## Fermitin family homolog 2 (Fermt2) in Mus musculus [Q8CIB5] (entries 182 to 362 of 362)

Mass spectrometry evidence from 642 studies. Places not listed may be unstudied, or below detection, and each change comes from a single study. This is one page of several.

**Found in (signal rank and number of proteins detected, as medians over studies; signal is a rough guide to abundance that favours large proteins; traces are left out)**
- spermatogonia [#2000 of 5900 (2 studies, 1500 to 2500)]
- pluripotent stem cells [#2200 of 7000 (1 study)]
- neural retina [#2100 of 6200 (2 studies, 2000 to 2100)]
- blastocyst [#1800 of 4400 (3 studies, 1700 to 1900)]
- pancreatic islets [#2400 of 7200 (4 studies, 1600 to 3100)]
- embryonic cerebral cortex [#2200 of 6200 (2 studies, 2100 to 2300)]
- ear dermis [#1300 of 2000 (1 study)]
- morula [#1900 of 4300 (2 studies, 1600 to 2200)]
- KP-1 cells [#1700 of 3600 (1 study)]
- back skin dermis [#1300 of 1900 (1 study)]
- hippocampal slice culture [#1200 of 1800 (1 study)]
- mixed forebrain culture [#1700 of 3300 (1 study)]
- brainstem [#2100 of 5000 (2 studies, 1600 to 2500)]
- muscle-tendon junction [#1700 of 3400 (1 study)]
- LM3 cells [#2300 of 5800 (1 study)]
- primary myoblasts [#2100 of 5000 (2 studies)]
- dentate gyrus [#2100 of 4700 (1 study)]
- bone marrow [#2800 of 7600 (2 studies, 2600 to 3000)]
- olfactory bulb [#1900 of 3600 (3 studies, 1600 to 2100)]
- 1-cell embryo [#1600 of 2500 (1 study)]
- cultured microglia [#2700 of 7000 (1 study)]
- Pfa1 cells [#2100 of 4100 (1 study)]
- small cell lung cancer cells [#2500 of 5700 (1 study)]
- intestinal epithelial cells [#2800 of 7300 (1 study)]
- CGR8 cells [#2600 of 6000 (1 study)]
- muscle satellite cells [#1700 of 2700 (1 study)]
- skin [#1700 of 2700 (3 studies, 550 to 1800)]
- dentate gyrus granule cell layer [#2100 of 3700 (1 study)]
- mIMCD-3 cells [#2400 of 5100 (2 studies, 1600 to 3300)]
- NCU10K cells [#2100 of 3600 (1 study)]
- forebrain excitatory neurons [#2500 of 4700 (1 study)]
- MIN6 cells [#3400 of 8300 (1 study)]
- hepatoma cells [#3500 of 8600 (1 study)]
- AML12 cells [#2400 of 4100 (3 studies, 1100 to 3200)]
- bone marrow-derived macrophages [#3000 of 6200 (3 studies, 2300 to 3800)]
- KPK cells [#2300 of 3700 (1 study)]
- liver-recruited macrophages [#2700 of 4600 (1 study)]
- microglia [#3100 of 6300 (5 studies, 1200 to 4100)]
- primary neurons [#3800 of 9200 (1 study)]
- Neuro-2a cells [#3400 of 7200 (2 studies, 3000 to 3800)]
- hippocampal CA pyramidal cell layer [#2500 of 3800 (1 study)]
- thymus [#3800 of 7900 (2 studies, 2900 to 4600)]
- inhibitory forebrain neurons [#2600 of 3800 (1 study)]
- pancreatic cancer cells [#3700 of 7100 (1 study)]
- cytotoxic T cells [#3600 of 6800 (2 studies, 3500 to 3700)]
- lung adenocarcinoma cells [#3400 of 5500 (1 study)]
- blood myeloid cells [#3900 of 6000 (1 study)]
- retina [#3900 of 6100 (5 studies, 1800 to 4400)]
- mast cells [#4500 of 6600 (1 study)]
- round spermatids [#4800 of 7000 (1 study)]

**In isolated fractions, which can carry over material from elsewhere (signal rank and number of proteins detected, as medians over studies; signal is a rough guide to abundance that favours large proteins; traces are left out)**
- dermal microvascular endothelial cells, extracellular vesicles [#160 of 3300 (1 study)]
- small intestine, extracellular vesicles [#100 of 900 (1 study)]
- urinary bladder, integral membranes [#150 of 1800 (1 study)]
- embryonic fibroblasts, membranes [#210 of 3700 (1 study)]
- primary myoblasts, cytoplasm [#220 of 3800 (1 study)]
- embryonic fibroblasts, cytoplasm [#170 of 2000 (1 study)]
- lung, integral membranes [#190 of 2200 (1 study)]
- lung, extracellular vesicles [#220 of 2600 (1 study)]
- gonadal white adipocytes, culture medium [#360 of 6900 (1 study)]
- heart, membranes [#320 of 4900 (1 study)]
- brain microvessels, microvascular fragments [#500 of 9100 (1 study)]
- brain endothelial cells, extracellular vesicles [#370 of 4900 (1 study)]
- lung, insoluble fraction [#240 of 2000 (1 study)]
- lung, nuclear extract [#490 of 7400 (1 study)]
- heart left ventricle, soluble fraction [#400 of 3800 (1 study)]
- lung, soluble fraction [#280 of 1900 (1 study)]
- astrocytes, culture medium [#440 of 3400 (1 study)]
- heart, decellularized extracellular matrix [#410 of 2600 (1 study)]
- cerebral cortex, synaptoneurosomes [#750 of 8600 (1 study)]
- GT1-7 cells, light organelle pellet [#490 of 3500 (1 study)]
- E0771 LM2 cells, plasma membrane [#580 of 3300 (1 study)]
- brain, synaptic vesicles [#620 of 3100 (1 study)]
- MC3T3-E1 cells, matrix vesicles [#450 of 1600 (1 study)]
- gastrocnemius muscle, soluble fraction [#740 of 4300 (1 study)]
- brown adipose tissue, mitochondria [#750 of 4300 (1 study)]
- liver, cytoplasm [#940 of 6600 (1 study)]
- embryonic stem cells, chromatin [#1000 of 7900 (1 study)]
- embryonic stem cells, nucleus [#810 of 4200 (1 study)]
- C2C12 cells, cytoplasm [#1100 of 6900 (1 study)]
- embryonic stem cells, cytosol [#810 of 3300 (1 study)]
- tail tendon, soluble fraction [#740 of 2600 (1 study)]
- liver, extracellular matrix [#810 of 2800 (1 study)]
- liver, post-nuclear supernatant [#1000 of 3800 (1 study)]
- mesothelial cells, cytosol [#1100 of 4200 (1 study)]
- brain, membranes [#1200 of 4300 (2 studies, 1100 to 1300)]
- small intestinal epithelial cells, cytosol [#1300 of 4900 (1 study)]
- hippocampus, cytosol [#1800 of 7800 (1 study)]
- mesothelial cells, membranes [#1700 of 6000 (1 study)]
- cerebral cortex, cytosol [#2200 of 8200 (1 study)]
- kidney, nuclear extract [#2100 of 7200 (1 study)]
- cerebral cortex, synaptosomes [#2300 of 8100 (1 study)]

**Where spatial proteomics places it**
- plasma membrane [E14TG2a cells]
- cytoplasm [liver]

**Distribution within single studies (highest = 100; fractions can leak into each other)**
- mesangial cells 100, podocytes 45, glomerular endothelial cells 35
- kidney 100, liver 82, brain 55
- lung 100
- lung 100, stomach 66, large intestine 53, gonadal adipose tissue 37, down to bone marrow 10
- sciatic nerve 100, dorsal root ganglion 74, dorsal spinal cord 42, paw skin 28
- fractions of neural stem cells: whole 100, cytosol 99, nucleus 43
- fractions of 4T1 cells: small extracellular vesicles 100, motile vesicles 37, blebbisomes 24, large extracellular vesicles 14, down to 2800 g pellet 8

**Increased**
- Zbed6 knockout vs wild type, in C2C12 mouse myoblast cells: 1.5×
- C. rodentium-attached vs non-attached cells, wild-type infection at 6 dpi, in EpCAM+ colonic epithelial cells sorted from distal colon of C57BL/6 mice: 5.9× (n=3)
- C. rodentium-attached vs non-attached cells, CRM12 infection at 6 dpi, in EpCAM+ colonic epithelial cells sorted from distal colon of C57BL/6 mice: 5.7× (n=3)
- unilateral ureteral obstruction vs sham operation, in kidney of adult mice: 2.2× (n=5)
- brigatinib vs DMSO, in mouse lung tumor-derived cells expressing Eml4-Alk variant 3: quantified only in V3 brigatinib (n=4)
- IL-4 vs untreated, in cultured primary mouse mast cells: 1.8× (n=4)
- IgE and IL-4 vs untreated, in cultured primary mouse mast cells: 3.3× (n=4)
- IgE, IL-4 and IL-33 vs untreated, in cultured primary mouse mast cells: 2× (n=4)
- valinomycin with oleic acid vs valinomycin alone, in mouse NIH-3T3 fibroblasts: 4.9× (n=3)
- cycloheximide vs control, in mouse NIH/3T3 fibroblasts: 1.9× (n=4)
- postnatal day 5 vs day 2, in oocytes isolated from mouse ovaries: 4.2× (n=6)
- round spermatids vs late diplotene spermatocytes, in sorted male germ cells from mouse testis: 3.8× (n=3)
- old vs young, in back skin of mice: 1.3× (n=4)
- 4 weeks vs 1 week of age, in spleen of C57BL/6J mice: 1.5× (n=10)
- high-fat diet vs control diet, in subcutaneous white adipose tissue of adult male C57BL/6 mice: 1.6× (n=6)

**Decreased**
- angiotensin II infusion vs saline, in aorta segments of adult male Apoe-/- mice: 2.1× (n=48)
- angiotensin II infusion vs saline, in aorta segments of adult male Ldlr-/- mice: 1.8× (n=48)
- high-fat diet vs regular chow diet, 6 months, in aorta of Ldlr-deficient mice: 1.8× (n=4)
- blastocyst vs full-grown oocyte, in blastocysts from C57BL/6J female x PWK/PhJ male mice, cultured in vitro from 8-cell embryos vs full-grown oocytes of C57BL/6J female mice: 2× (n=2)
- unstable plaque vs healthy plaque-free artery, in carotid artery and aortic vessel segments of ApoE-/- C57BL/6J mice on a high-fat diet after tandem stenosis surgery: 2.2× (n=8)
- epithelial Dhps deletion vs floxed control, both infected with Citrobacter rodentium, in isolated colonic epithelial cells of mice: 1.7× (n=3)
- CYLD-deficient vs wild-type, day 4 of reprogramming, in mouse embryonic fibroblasts and early iPSC colonies during reprogramming with Yamanaka factors: 1.7× (n=3)
- day 3 vs day 0 of reprogramming, wild-type, in mouse embryonic fibroblasts and early iPSC colonies during reprogramming with Yamanaka factors: 1.8× (n=3)
- 72 h of epiblast-like cell induction vs untreated, in mouse embryonic stem cells (E14TG2a) differentiated towards epiblast-like cells: 1.5× (n=4)
- epiblast-like cells (48 h differentiation) vs naive embryonic stem cells, both wild type, in epiblast-like cells differentiated for 48 h from mouse J1 embryonic stem cells vs naive mouse J1 embryonic stem cells cultured in 2i/LIF: 1.5× (n=3)
- 8 weeks high-fat diet vs 8 weeks regular chow, in epididymal visceral white adipose tissue of mice: 2.8× (n=5)
- 4 weeks high-fat diet then 4 weeks chow vs 8 weeks regular chow, in epididymal visceral white adipose tissue of mice: 4.6× (n=5)
- 72 h vs 0 h, in mouse embryonic stem cell-derived gastruloids: 1.7× (n=3)
- 96 h vs 0 h, in mouse embryonic stem cell-derived gastruloids: 1.9× (n=3)
- 120 h vs 0 h, in mouse embryonic stem cell-derived gastruloids: 1.7× (n=3)
- medium from Atg7 knockout adipocytes vs medium from wild type adipocytes, both on high-fat diet, in medium conditioned for 24 h by gonadal white adipose tissue adipocytes from high-fat-diet-fed mice: 3.8× (n=4)
- wild-type Citrobacter rodentium infection vs uninfected, in intestinal epithelial cells isolated from the colon of mice: 2.2× (n=2)
- bleomycin vs saline, in Vcan heterozygous mice, in lung tissue of mice: 1.8× (n=3)
- bleomycin (21 days) vs PBS, in wild type, in lung of adult C57BL/6J mice: 1.3× (n=3)
- Mettl9 knockout vs wild type, in neural stem cells differentiated in culture from mouse E14 embryonic stem cells: 1.7× (n=3)
- zygotene vs leptotene spermatocytes, in sorted male germ cells from mouse testis: 2.3× (n=3)
- smooth muscle-specific LRP1 knockout vs wild type, in superior mesenteric artery of 14-week-old mice: 1.9× (n=4)

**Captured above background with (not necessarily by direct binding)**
- astrocyte TurboID pull-down vs tdTomato control pull-down, both PBS-injected, in streptavidin pull-downs of biotinylated proteins from cortex of adult mice with astrocyte-specific AAV expression: 3.7× (n=3)
- astrocyte TurboID pull-down vs tdTomato control pull-down, both LPS-injected, in streptavidin pull-downs of biotinylated proteins from cortex of adult mice with astrocyte-specific AAV expression: 3.6× (n=3)
- EU-labelled vs no-EU control, 6 h of NANOG degradation, in EU-RNA click-chemistry pull-downs from mouse embryonic stem cells: quantified only in EU 6 h (n=3)
- HA ribosome pull-down vs control without HA, after transverse aortic constriction, in TRAP eluates from hearts of RiboTag mice: 2.1× (n=4)
- BACE1-BirA (24 h biotin) vs sham-transfected control (48 h biotin), in streptavidin pull-downs from mouse HT-22 hippocampal cells: quantified only in BACE1-BirA 24 h (n=3)
- BirA*-ILK proximity labelling vs BirA* control, in streptavidin pull-downs of biotinylated proteins from mouse im-PSC-C2 pancreatic fibroblasts: quantified only in ILK bait (n=3)
- BirA*-PINCH proximity labelling vs BirA* control, in streptavidin pull-downs of biotinylated proteins from mouse im-PSC-C2 pancreatic fibroblasts: quantified only in PINCH bait (n=3)
- BirA*-α-parvin proximity labelling vs BirA* control, in streptavidin pull-downs of biotinylated proteins from mouse im-PSC-C2 pancreatic fibroblasts: quantified only in α-Parvin bait (n=3)
- neurofascin-155-TurboID proximity labelling vs no-TurboID control, in streptavidin pull-downs from sternocleidomastoid muscle of biotin-injected mice: quantified only in Nfasc-TurboID (n=2)
- Anxa1-Cre APEX2 pull-down vs Cre-negative control, Lrrk2 G2019S vehicle, in streptavidin pull-downs of APEX2-biotinylated proteins from the striatum of adult mice with Anxa1-Cre-targeted dopamine axons: 31× (n=3)
- Anxa1-Cre APEX2 pull-down vs Cre-negative control, Lrrk2 G2019S vehicle, in streptavidin pull-downs of APEX2-biotinylated proteins from the substantia nigra pars compacta of adult mice with Anxa1-Cre-targeted dopamine neurons: 6.4× (n=3)

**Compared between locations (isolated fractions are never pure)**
- MoVes vs small EVs, in extracellular vesicles from mouse 4T1 breast cancer cells: 2.4× lower (n=3)
- MoVes vs large EVs, in extracellular vesicles from mouse 4T1 breast cancer cells: 2.2× higher (n=3)
- isolated brain endothelial cells vs full brain tissue, in Mus musculus: 4.9× higher (n=4)
- cerebellum vs hippocampus, males, in Mus musculus synaptic membranes: 1.7× higher (n=4)
- GFP-positive interneurons vs GFP-negative cells, both from sham mice, in Mus musculus: 2.4× lower (n=6)
- GFP-positive interneurons vs GFP-negative cells, both sham, in Mus musculus: 3.4× lower (n=6)
- cTECs vs mTECs, in Mus musculus: 1.3× higher (n=3)
- distal vs proximal colon epithelium, in Mus musculus: 1.9× higher (n=4)
- dorsal spinal cord vs dorsal root ganglia, in Mus musculus: 1.7× lower (n=6)
- kidney vs brain, in Mus musculus: 1.8× higher (n=2)
- kidney vs brain, in Mus musculus: 1.5× higher (n=2)
- liver vs brain, in Mus musculus: 1.5× higher (n=2)
- lung vs liver, in Mus musculus membranes: 35× higher (n=3)
- lung vs liver, ZT7, in Mus musculus nuclear extract: 3.9× higher (n=3)
- lung vs liver, ZT10, in Mus musculus nuclear extract: 4.5× higher (n=3)
- mesangial cells vs endothelial cells, in Mus musculus: 2.8× higher (n=5)
- nucleus vs whole cell input, in mouse neural stem cells: 2.3× lower (n=4)
- nucleus vs cytosol, in mouse neural stem cells: 2.3× lower (n=4)
- epithelial cell-enriched fraction vs whole jejunum tissue, in Mus musculus: 3.6× lower (n=9)

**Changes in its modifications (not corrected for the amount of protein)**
- S159 phosphorylation (Q8CIB5): 450 mOsm/l medium vs 350 mOsm/l control, both at 37 °C, in quiescent primary lung fibroblasts from mice, grown to confluence in culture: 1.5× higher (n=2)
- S159 phosphorylation (Q8CIB5): 32 °C vs 37 °C, both in 350 mOsm/l medium, in quiescent primary lung fibroblasts from mice, grown to confluence in culture: 1.4× lower (n=2)
- S199 phosphorylation (Q8CIB5): 4OHT induction of cRAF-ErT2 (2 h) vs non-induced, both with DMSO, in Erk1-knockout, Erk2-null mouse embryonic stem cells expressing analogue-sensitive Erk2 Q103A and inducible cRAF-ErT2: 1.6× higher (n=3)
- S199 phosphorylation (Q8CIB5): 1-NM-PP1 vs DMSO pretreatment, both with 4OHT induction, in Erk1-knockout, Erk2-null mouse embryonic stem cells expressing analogue-sensitive Erk2 Q103A and inducible cRAF-ErT2: 1.4× lower (n=3)
- S339 phosphorylation (Q8CIB5): 450 mOsm/l medium vs 350 mOsm/l control, both at 37 °C, in quiescent primary lung fibroblasts from mice, grown to confluence in culture: 1.6× higher (n=2)
- S339 phosphorylation (Q8CIB5): 32 °C vs 37 °C, both in 350 mOsm/l medium, in quiescent primary lung fibroblasts from mice, grown to confluence in culture: 1.4× higher (n=2)
- S339 phosphorylation (Q8CIB5): Fgfr2 lacking exon 18 overexpression vs GFP, in mouse NMuMG mammary epithelial cells stably expressing the indicated construct: 1.9× lower (n=4)
- S351 phosphorylation (Q8CIB5): dexamethasone vs untreated, both unstimulated, in mouse 3T3-L1 adipocytes differentiated in culture: 2.3× lower (n=4)
- S351 phosphorylation (Q8CIB5): 450 mOsm/l medium vs 350 mOsm/l control, both at 37 °C, in quiescent primary lung fibroblasts from mice, grown to confluence in culture: 1.6× higher (n=2)
- S351 phosphorylation (Q8CIB5): 32 °C vs 37 °C, both in 350 mOsm/l medium, in quiescent primary lung fibroblasts from mice, grown to confluence in culture: 1.7× lower (n=2)
- S666 phosphorylation (Q8CIB5): human ULK1 re-expression vs vector control, both starved in HBSS, in ULK1/ULK2 double knockout mouse embryonic fibroblasts: 2.7× higher (n=5)
- S666 phosphorylation (Q8CIB5): etoposide (0.5 µM, 4 h) vs untreated, in mouse embryonic stem cells grown in SILAC medium: 2.4× lower (n=2)
- S666 phosphorylation (Q8CIB5): long-acting glucagon analogue vs vehicle, chow diet, in liver of mice: 3.3× higher (n=4)
- S666 phosphorylation (Q8CIB5): Fgfr2 lacking exon 18 overexpression vs GFP, in mouse NMuMG mammary epithelial cells stably expressing the indicated construct: quantified only in GFP control (n=4)